# ENO1 Uncharacterized protein, Oryctolagus cuniculus [G1SYJ4]

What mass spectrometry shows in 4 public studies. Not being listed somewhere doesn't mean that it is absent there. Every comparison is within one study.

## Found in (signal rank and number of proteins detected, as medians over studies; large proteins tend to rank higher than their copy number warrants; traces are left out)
liver | rank 20 of 800 (2 studies, 19 to 20)
seminal plasma | rank 69 of 460 (1 study)

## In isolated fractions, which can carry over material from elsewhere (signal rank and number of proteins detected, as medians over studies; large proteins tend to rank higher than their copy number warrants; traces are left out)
sperm, membranes | rank 28 of 680 (1 study)
brain, extracellular vesicles | rank 49 of 1600 (1 study)